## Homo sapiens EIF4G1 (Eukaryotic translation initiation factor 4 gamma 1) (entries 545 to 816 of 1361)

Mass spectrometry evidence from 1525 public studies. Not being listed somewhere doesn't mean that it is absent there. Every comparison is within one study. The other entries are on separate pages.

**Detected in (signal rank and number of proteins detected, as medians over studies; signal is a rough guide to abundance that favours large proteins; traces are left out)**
- pancreatic β-like cell spheroids  rank 480 of 2400 (1 study)
- KURAMOCHI cells  rank 700 of 5100 (1 study)
- cartilage chondrocytes  rank 550 of 3100 (1 study)
- Huh7 xenograft tumor (Homo sapiens with Mus musculus)  rank 660 of 4400 (1 study)
- skeletal muscle myotubes  rank 580 of 3400 (2 studies, 200 to 950)
- 3D bone model  rank 580 of 3300 (1 study)
- MEG-01 cells  rank 850 of 7300 (2 studies, 740 to 960)
- HMEC-1 cells  rank 580 of 3300 (1 study)
- head and neck squamous cell carcinoma tumor  rank 960 of 9200 (1 study)
- MSTO-211H spheroids  rank 190 of 360 (1 study)
- CA1 region of hippocampus  rank 730 of 5300 (1 study)
- VL-17A cells  rank 780 of 6100 (1 study)
- AMO-1 cells  rank 630 of 3900 (2 studies, 280 to 980)
- MDA-MB-435 cells  rank 450 of 2000 (1 study)
- umbilical vein endothelial cells  rank 640 of 4100 (6 studies, 140 to 1100)
- glioblastoma stem cells  rank 560 of 2900 (2 studies, 200 to 920)
- fibroblastic foci  rank 460 of 2000 (2 studies, 260 to 670)
- hepatocytes  rank 620 of 3500 (7 studies, 380 to 1400)
- epidermal keratinocytes  rank 560 of 2900 (3 studies, 420 to 630)
- hippocampus  rank 670 of 4200 (3 studies, 640 to 1200)
- lung adenocarcinoma  rank 720 of 4800 (2 studies, 110 to 1300)
- coronary artery endothelial cells  rank 650 of 3900 (4 studies, 480 to 2200)
- microglia  rank 890 of 7200 (1 study)
- mitral valve  rank 570 of 3000 (1 study)
- skin  rank 620 of 3400 (10 studies, middle half 490 to 880)
- monocyte-derived mature dendritic cells  rank 660 of 3900 (1 study)
- HK-2 cells  rank 730 of 4600 (2 studies, 260 to 1200)
- brain organoids (Homo sapiens with Oropouche virus)  rank 770 of 5200 (1 study)
- liver microtissues  rank 390 of 1300 (1 study)
- SiHa cells  rank 410 of 1400 (1 study)
- induced hepatocytes  rank 820 of 5900 (1 study)
- bone marrow-derived mesenchymal stromal cells  rank 280 of 650 (1 study)
- BJ fibroblasts  rank 540 of 2500 (1 study)
- adipocytes  rank 660 of 3700 (2 studies, 360 to 970)
- RH36 cells  rank 710 of 4300 (1 study)
- PeTa cells  rank 660 of 3700 (1 study)
- menstrual blood-derived mesenchymal stem cells  rank 390 of 1300 (1 study)
- memory T cells  rank 810 of 5500 (1 study)
- naive T cells  rank 810 of 5400 (1 study)
- right atrium  rank 790 of 5200 (2 studies, 460 to 1100)
- mature monocyte-derived dendritic cells (Homo sapiens with human herpesvirus 2)  rank 680 of 3800 (1 study)
- tumor interstitial fluid  rank 520 of 2200 (1 study)
- bone marrow mesenchymal progenitor cells  rank 650 of 3500 (1 study)
- monocyte-derived mature dendritic cells (Homo sapiens with Human alphaherpesvirus 2)  rank 690 of 3900 (1 study)
- mature monocyte-derived dendritic cells  rank 690 of 3800 (1 study)
- SK-HEP-1 cells  rank 680 of 3600 (1 study)
- LN-18 cells  rank 530 of 2300 (1 study)
- AML cells  rank 870 of 6000 (3 studies, 630 to 1800)
- CD34+ bone marrow cells  rank 730 of 4100 (1 study)
- 1411H cells  rank 530 of 2100 (1 study)
- medulloblastoma  rank 1000 of 7700 (2 studies, 890 to 1100)
- mature monocyte-derived dendritic cells (Homo sapiens with human herpesvirus 1)  rank 710 of 3800 (1 study)
- stem cell-derived islets  rank 790 of 4700 (1 study)
- perirhinal cortex  rank 810 of 4900 (1 study)
- iPSC-derived cortical neurons  rank 860 of 5500 (2 studies, 480 to 1200)
- teratoma  rank 680 of 3400 (1 study)
- monocyte-derived mature dendritic cells (Homo sapiens with Human alphaherpesvirus 1)  rank 720 of 3900 (1 study)
- intermediate monocytes  rank 740 of 4100 (1 study)
- peripheral blood leukocytes  rank 740 of 4100 (1 study)
- articular chondrocytes  rank 990 of 7200 (1 study)
- HFF cells infected with parasites (Toxoplasma gondii with Homo sapiens)  rank 740 of 4000 (1 study)
- iPSC-derived midbrain progenitor cells  rank 950 of 6700 (1 study)
- iPSC-derived neural stem cells (Homo sapiens with Dengue virus)  rank 450 of 1500 (1 study)
- endometrial organoids  rank 380 of 1100 (1 study)
- nasal epithelium ALI culture (Homo sapiens with Severe acute respiratory syndrome coronavirus 2)  rank 770 of 4300 (1 study)
- pancreatic ductal adenocarcinoma xenograft (Homo sapiens with Mus musculus)  rank 620 of 2800 (1 study)
- colon mucosa  rank 810 of 4600 (2 studies)
- jejunal enteroids  rank 1000 of 6700 (1 study)
- BT12 cells  rank 590 of 2400 (1 study)
- IMR-32 cells  rank 690 of 3200 (1 study)
- CD4+CCR6+ T cells  rank 860 of 5000 (1 study)
- hippocampal graft (Homo sapiens with Mus musculus)  rank 1100 of 7600 (1 study)
- HCA2 fibroblasts  rank 540 of 2000 (1 study)
- stratum corneum  rank 730 of 3500 (1 study)
- colon  rank 810 of 4300 (8 studies, middle half 490 to 930)
- nasal epithelium ALI culture  rank 810 of 4300 (1 study)
- iPSC-derived neural stem cells  rank 480 of 1500 (1 study)
- CD4+ T cells  rank 890 of 5200 (4 studies, 240 to 1400)
- liver  rank 850 of 4700 (20 studies, middle half 740 to 1100)
- SCC-25 cells  rank 720 of 3300 (1 study)
- glioblastoma tumor  rank 700 of 3100 (1 study)
- myospheres  rank 630 of 2500 (1 study)
- SK-N-BE(2)-C cells  rank 870 of 4700 (1 study)
- sonicate fluid  rank 670 of 2700 (1 study)
- epithelium overlying fibroblastic foci  rank 640 of 2500 (1 study)
- skin organoid epidermis  rank 1100 of 7100 (1 study)
- thymus  rank 710 of 3100 (1 study)
- Purkinje cells  rank 740 of 3400 (1 study)
- B-ALL cells  rank 550 of 1800 (1 study)
- cytotrophoblast progenitor cells  rank 700 of 2900 (1 study)
- iPSC-derived podocytes  rank 750 of 3400 (1 study)
- gingiva  rank 490 of 1400 (1 study)
- medulloblastoma tumor  rank 1200 of 8300 (1 study)
- skin-derived mast cells  rank 830 of 4100 (1 study)
- MDA-MB-415 cells  rank 830 of 4000 (1 study)
- myotubes  rank 660 of 2500 (3 studies, 410 to 1300)
- platelets  rank 730 of 3100 (7 studies, 360 to 2100)
- ReN-derived astrocytes  rank 640 of 2300 (1 study)
- melanoma tumor  rank 690 of 2700 (1 study)
- T-ALL cells  rank 610 of 2100 (1 study)
- blastocyst  rank 1000 of 5800 (1 study)
- amnion  rank 610 of 2100 (1 study)
- tonsil  rank 950 of 5000 (1 study)
- C3A cells  rank 790 of 3400 (1 study)
- peripheral blood mononuclear cells  rank 1000 of 5900 (5 studies, 210 to 1600)
- entorhinal cortex  rank 940 of 4800 (1 study)
- epidermis of skin equivalent  rank 820 of 3700 (1 study)
- esophageal epithelium  rank 680 of 2500 (1 study)
- craniopharyngioma  rank 820 of 3600 (1 study)
- B cells  rank 740 of 2900 (3 studies, 450 to 1200)
- patient-derived tumoroids  rank 1100 of 6600 (1 study)
- iPSC-derived neural stem cells (Homo sapiens with Zika virus)  rank 530 of 1500 (1 study)
- iPSC-derived microglia  rank 960 of 4800 (4 studies, 170 to 1200)
- brainstem organoids  rank 760 of 3000 (1 study)
- oocytes  rank 610 of 1900 (1 study)
- lung  rank 900 of 4000 (8 studies, middle half 610 to 1100)
- left atrium  rank 1000 of 5300 (1 study)
- LGG275 astrocytoma cells  rank 1000 of 5300 (1 study)
- small airway  rank 740 of 2600 (1 study)
- adipose-derived stem cells  rank 820 of 3100 (1 study)
- epithelial cells  rank 790 of 2900 (1 study)
- air-liquid interface bronchial epithelial cultures (Homo sapiens with Rhinovirus C)  rank 650 of 1900 (1 study)
- vertebra  rank 1100 of 5700 (1 study)
- double-positive cells  rank 1100 of 5800 (1 study)
- testicular peritubular cells  rank 760 of 2600 (2 studies, 740 to 780)
- primary hepatocytes  rank 1100 of 4900 (3 studies, 970 to 1100)
- colon submucosa/wall  rank 830 of 3000 (1 study)
- cardiac fibroblasts  rank 860 of 3200 (2 studies, 360 to 1400)
- monocyte-derived macrophages  rank 950 of 3900 (10 studies, middle half 490 to 1200)
- monocytes  rank 820 of 2900 (4 studies, 430 to 1800)
- CD3+ T cells  rank 860 of 3100 (1 study)
- rectal cancer  rank 980 of 4000 (1 study)
- naive B cells  rank 890 of 3300 (2 studies, 490 to 1300)
- NCI-H23 cells  rank 1100 of 5400 (2 studies, 1000 to 1300)
- pheochromocytoma cells  rank 940 of 3600 (1 study)
- carotid atherosclerotic plaque  rank 1000 of 4400 (1 study)
- ileum  rank 930 of 3500 (1 study)
- bone marrow  rank 970 of 3800 (2 studies, 870 to 1100)
- neurons  rank 1200 of 5800 (1 study)
- soleus muscle  rank 1100 of 4700 (2 studies, 790 to 1400)
- hepatocyte spheroids  rank 920 of 3200 (3 studies, 530 to 1200)
- adrenal gland  rank 1300 of 6300 (3 studies, 910 to 1800)
- kidney organoids  rank 1000 of 3800 (2 studies, 960 to 1000)
- CuFi-5 cells  rank 980 of 3700 (1 study)
- SupT1 cells  rank 780 of 2300 (1 study)
- OV231 cells  rank 1400 of 7200 (1 study)
- liver metastasis  rank 1400 of 7000 (1 study)
- blood  rank 980 of 3400 (1 study)
- HSC-6 cells  rank 960 of 3200 (1 study)
- CD8+ T cells  rank 820 of 2400 (4 studies, 310 to 1000)
- differentiated neurons  rank 960 of 3200 (1 study)
- intestinal organoid monolayers (Homo sapiens with microbial community)  rank 1300 of 6300 (1 study)
- cortical neurons  rank 790 of 2200 (1 study)
- bone marrow leukemic blasts  rank 790 of 2200 (1 study)
- choroid plexus organoids  rank 1400 of 6300 (1 study)
- pelvis  rank 1300 of 5400 (1 study)
- paraganglioma  rank 1000 of 3500 (1 study)
- white matter  rank 1200 of 5200 (2 studies, 760 to 1700)
- leukemic stem/progenitor cells  rank 1500 of 7800 (1 study)
- alveolar type 2 epithelial cells  rank 880 of 2600 (1 study)
- skeletal muscle fibers  rank 810 of 2200 (7 studies, 570 to 1200)
- regulatory T cells  rank 980 of 3100 (1 study)
- gastric tumor tissue  rank 680 of 1500 (1 study)
- PEO1 cells  rank 1400 of 6300 (1 study)
- MDA-MB-436 cells  rank 720 of 1600 (1 study)
- thyroid gland  rank 1200 of 4100 (2 studies, 1000 to 1300)
- conventional CD4+ T cells  rank 990 of 3000 (1 study)
- bile  rank 820 of 2000 (2 studies, 370 to 1300)
- skeletal muscle  rank 850 of 2200 (15 studies, middle half 740 to 950)
- left ventricle  rank 1300 of 5000 (5 studies, 1000 to 1700)
- ascending colon  rank 890 of 2300 (1 study)
- circulating osteoprogenitor cells  rank 1000 of 2900 (1 study)
- intrahepatic cholangiocarcinoma cell lines  rank 960 of 2700 (1 study)
- sperm  rank 1300 of 4500 (6 studies, 180 to 2800)
- glomeruli  rank 1200 of 4000 (2 studies, 940 to 1400)
- heart left ventricle  rank 1000 of 3100 (5 studies, 310 to 1800)
- ventricular zone  rank 960 of 2600 (1 study)
- gingival crevicular fluid (Homo sapiens with microbial community)  rank 940 of 2500 (1 study)
- tear fluid  rank 990 of 2700 (6 studies, 420 to 1300)
- cultured adipocytes  rank 1500 of 6000 (1 study)
- endometrium  rank 1200 of 4000 (1 study)
- patient-derived glioblastoma cells  rank 1300 of 4100 (1 study)
- ocular surface  rank 790 of 1600 (1 study)
- thoracic aorta  rank 1600 of 6800 (1 study)
- HepaRG cells  rank 940 of 2200 (3 studies, 750 to 1000)
- dorsolateral prefrontal cortex  rank 1100 of 2800 (1 study)
- chronic lymphocytic leukemia cells  rank 1200 of 3800 (3 studies, 900 to 2000)
- mobilized peripheral blood CD34+ cells  rank 1800 of 8300 (1 study)
- HBLAK cells  rank 1000 of 2400 (1 study)
- retina  rank 1300 of 4100 (2 studies, 1200 to 1400)
- bronchoalveolar lavage fluid  rank 1200 of 3200 (2 studies, 1100 to 1300)
- bile duct  rank 1400 of 4600 (1 study)
- placenta  rank 940 of 2100 (2 studies, 560 to 1300)
- kidney  rank 1200 of 3200 (7 studies, 630 to 1600)
- muscle-tendon tissue  rank 1200 of 3000 (1 study)
- brain  rank 1400 of 4500 (4 studies, 830 to 2600)
- meningioma  rank 850 of 1600 (2 studies, 540 to 1200)
- umbilical cord blood  rank 1000 of 2200 (1 study)
- substantia nigra  rank 1500 of 5000 (2 studies, 1100 to 1900)
- cerebellum  rank 1300 of 3700 (3 studies, 1100 to 1600)
- gingival epithelial cells  rank 730 of 1100 (1 study)
- dentate gyrus  rank 1500 of 4900 (1 study)
- heart  rank 1400 of 4200 (3 studies, 1200 to 2000)
- jejunal mucosa  rank 1800 of 6400 (1 study)
- cardiac organoids  rank 1600 of 5200 (2 studies, 1400 to 1800)
- frontal lobe  rank 1200 of 3000 (1 study)
- anterior lens capsule  rank 1600 of 5500 (1 study)
- temporal cortex  rank 1600 of 4800 (2 studies, 1500 to 1600)
- visceral adipose tissue  rank 1100 of 2400 (2 studies, 970 to 1200)
- prostate  rank 1100 of 2500 (3 studies, 560 to 1500)
- germinal vesicle oocytes  rank 1800 of 6000 (1 study)
- Huh7 cells (Homo sapiens with Zika virus)  rank 970 of 1800 (1 study)
- interventricular septum  rank 1700 of 5400 (1 study)
- mammary xenograft tumor (Homo sapiens with Mus musculus)  rank 2100 of 8100 (1 study)
- intestine  rank 1100 of 2200 (1 study)
- sputum  rank 1000 of 1900 (2 studies, 880 to 1200)
- tumor-associated macrophages  rank 1600 of 4700 (2 studies, 580 to 2600)
- cerebral cortex  rank 1800 of 5500 (5 studies, 970 to 2500)
- Huh7 cells (Homo sapiens with Dengue virus)  rank 1000 of 1800 (1 study)
- skin tumor  rank 2000 of 6500 (1 study)
- right ventricle myocardium  rank 1200 of 2600 (1 study)
- differentiated SH-SY5Y cells  rank 890 of 1300 (1 study)
- temporal artery  rank 1600 of 4200 (1 study)
- olfactory mucosa  rank 1400 of 3300 (1 study)
- sensorimotor cortex  rank 1400 of 3200 (1 study)
- frontal cortex  rank 1600 of 4100 (3 studies, 1500 to 1600)
- lung airway cells  rank 960 of 1500 (1 study)
- middle temporal gyrus  rank 1400 of 3200 (1 study)
- vertebra bone marrow  rank 1800 of 5400 (1 study)
- glomerulus  rank 1100 of 1900 (3 studies, 1000 to 1200)
- type 2 skeletal muscle fibers  rank 1100 of 1900 (1 study)
- occipital artery  rank 1600 of 4200 (1 study)
- thyroid  rank 1100 of 2100 (2 studies, 970 to 1300)
- olfactory bulb  rank 1400 of 3000 (2 studies, 1200 to 1500)
- amniotic fluid cells  rank 1300 of 2700 (1 study)
- proximal colon  rank 1000 of 1600 (1 study)
- Huh7 cells (Homo sapiens with Poliovirus)  rank 1100 of 1800 (1 study)
- pelvis bone marrow  rank 1900 of 5500 (1 study)
- iPSC-derived midbrain dopaminergic neurons  rank 2100 of 6800 (2 studies, 1300 to 2900)
- distal colon  rank 1000 of 1600 (1 study)
- skull  rank 1700 of 4200 (2 studies, 1400 to 1900)
- gastric tumor stroma  rank 1000 of 1500 (1 study)
- trigeminal ganglion  rank 1200 of 2300 (1 study)
- urinary bladder  rank 1800 of 4600 (1 study)
- gastric tumor tissue immune cells  rank 1100 of 1600 (1 study)
- thrombus  rank 1300 of 2300 (1 study)
- myocardium  rank 1400 of 2800 (1 study)
- subcutaneous adipose tissue  rank 1700 of 3900 (3 studies, 1000 to 2300)
- high-grade glioma  rank 1600 of 3500 (2 studies, 740 to 2400)
- carotid artery  rank 1200 of 2200 (1 study)
- meninges  rank 1500 of 3100 (1 study)
- adrenal medulla  rank 1400 of 2400 (1 study)
- type 1 skeletal muscle fibers  rank 1200 of 1900 (1 study)
- anus  rank 1400 of 2600 (1 study)
- jejunal enterocytes  rank 2200 of 6200 (1 study)
- left ventricle myocardium  rank 1500 of 2700 (2 studies, 1400 to 1600)
- 2-cell embryo  rank 2200 of 6100 (1 study)
- cardiac microtissue  rank 1700 of 3300 (1 study)
- infrarenal aorta  rank 1400 of 2300 (1 study)
- neutrophils  rank 1600 of 2900 (5 studies, 440 to 2700)
- right atrial appendage  rank 1800 of 3900 (1 study)
- skin mast cells  rank 1600 of 2900 (1 study)
- iris  rank 1600 of 2800 (1 study)
- blood neutrophils  rank 1900 of 4200 (4 studies, 1800 to 2200)
- monocytes (Homo sapiens with Zika virus)  rank 1600 of 2800 (1 study)
- diffuse intrinsic pontine glioma cells  rank 1500 of 2600 (1 study)
- femoral artery  rank 1800 of 3600 (1 study)
- cortical plate  rank 1500 of 2600 (1 study)
- adipose tissue mast cells  rank 1700 of 3000 (1 study)
- intracellular in epithelial cells (Pseudomonas aeruginosa with Homo sapiens)  rank 2100 of 4200 (1 study)
- uterine fluid  rank 1600 of 2400 (1 study)
- brainstem  rank 2100 of 4000 (1 study)